**Gallus gallus Uncharacterized protein (MRPS17)**

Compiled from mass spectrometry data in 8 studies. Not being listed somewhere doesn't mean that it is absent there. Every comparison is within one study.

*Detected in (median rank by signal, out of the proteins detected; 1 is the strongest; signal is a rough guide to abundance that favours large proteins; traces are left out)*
- liver [rank 2000 of 5300 (1 study)]
- midbrain [rank 2600 of 5800 (1 study)]
- DT40 cells [rank 2500 of 5100 (2 studies, 2100 to 3000)]
- brain [rank 2900 of 6300 (1 study)]
- bursa of Fabricius (Gallus gallus with Reticuloendotheliosis virus) [rank 3200 of 5600 (1 study)]

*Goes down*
- day 6 vs day 1 of chondrogenic culture — chondrogenic micromass cultures from chicken embryonic limb bud chondroprogenitor cells — 1.6x (n=3)

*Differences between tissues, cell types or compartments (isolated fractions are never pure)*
- migrasomes (trypsin) vs cell body — Gallus gallus embryo cells — 2.7x higher (n=2)